Escherichia coli purN (Phosphoribosylglycinamide formyltransferase)

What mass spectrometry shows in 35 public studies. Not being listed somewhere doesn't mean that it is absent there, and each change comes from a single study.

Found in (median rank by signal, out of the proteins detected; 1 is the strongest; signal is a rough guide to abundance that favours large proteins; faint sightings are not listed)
- cultured cells — #1100 of 2000 (32 studies, middle half 800 to 1300)
- biofilm — #1600 of 2400 (1 study)
- cultured cells (Escherichia coli with Escherichia virus T7) — #1800 of 2700 (1 study)

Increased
- Escherichia coli BW25113 cells grown in M9 minimal medium; glucose plus casamino acids vs glucose only, wild type: 1.5× (n=3)
- engineered E. coli strain MX203 cultures; 0.5 mM IPTG vs no IPTG, phaB plasmid: 1.7× (n=3)

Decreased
- Escherichia coli K-12 cells; editing-deficient IleRS vs wild-type IleRS, both with clpB deletion and norvaline added: 1.6× (n=4)
- Escherichia coli K-12 cells; norvaline added vs no addition, editing-deficient IleRS with clpB deletion: 1.6× (n=4)
- Escherichia coli clinical strain B36 cells; human serum vs RPMI medium, 2 h: 2.5× (n=6)
- Escherichia coli clinical strain MS14387 cells; human serum vs RPMI medium, 2 h: 2× (n=6)
- Escherichia coli ATCC 25922 grown to early stationary phase in Mueller-Hinton broth; nitroxoline-resistant mutant M10 vs wild type: 1.7× (n=4)